# Phosphorylation sites in meiotic Saccharomyces cerevisiae cells with and without Spo11-made DNA breaks

Meiotic yeast cells with a working Spo11, which makes programmed double-strand breaks, were compared with cells carrying the break-deficient spo11-Y135F. Breaks activate the checkpoint kinases Mec1 (ATR) and Tel1 (ATM) and the meiosis-specific kinase Mek1. Both strains lack NDT80, holding them in prophase, and PPH3, part of the phosphatase that removes Mec1/Tel1 marks, so that break-induced phosphorylation is better retained. Phosphopeptides were enriched on titanium dioxide before analysis.

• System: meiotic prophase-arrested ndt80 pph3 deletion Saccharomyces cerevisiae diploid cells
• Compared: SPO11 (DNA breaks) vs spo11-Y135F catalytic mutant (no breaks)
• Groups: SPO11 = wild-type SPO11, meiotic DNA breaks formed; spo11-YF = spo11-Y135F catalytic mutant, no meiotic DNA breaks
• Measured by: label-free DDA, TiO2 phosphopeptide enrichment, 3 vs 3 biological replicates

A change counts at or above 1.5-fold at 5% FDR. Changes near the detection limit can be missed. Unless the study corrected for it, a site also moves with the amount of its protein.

Of 2135 phosphorylation sites compared, 11 were higher and 1 lower in “SPO11” than in “spo11-YF”.

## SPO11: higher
Symbol	Site	Protein id	Protein name	Factor	Consistent replicates
RPS2	T30	P25443	Small ribosomal subunit protein uS5	56×	3/3
RED1	T486	P14291	Protein RED1	42×	3/3
RED1	T484	P14291	Protein RED1	32×	2/2
FBP1	T13	P09201	Fructose-1,6-bisphosphatase	22×	3/3
HTA1	S129	P04911	Histone H2A.1	21×	3/3
RED1	S483	P14291	Protein RED1	17×	3/3
IRR1	S14	P40541	Cohesin subunit SCC3	9.5×	3/3
DCP2	T686	P53550	m7GpppN-mRNA hydrolase	8.8×	3/3
SUB2	S2	Q07478	ATP-dependent RNA helicase SUB2	8.3×	3/3
SWI3	S88	P32591	SWI/SNF complex subunit SWI3	7.8×	3/3
MSH6	S102	Q03834	DNA mismatch repair protein MSH6	7.3×	3/3

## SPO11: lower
Gene	Residue	Protein id	Protein name	Factor	Consistent replicates
ARG82	T98	P07250	Inositol polyphosphate multikinase	10×	3/3

Histone H2A S129, the site that forms gamma-H2A around DNA breaks, is strongly raised when breaks form. Several sites on Red1, a structural protein of the meiotic chromosome axis, rise sharply, as does a site on the cohesin subunit Scc3 (Irr1).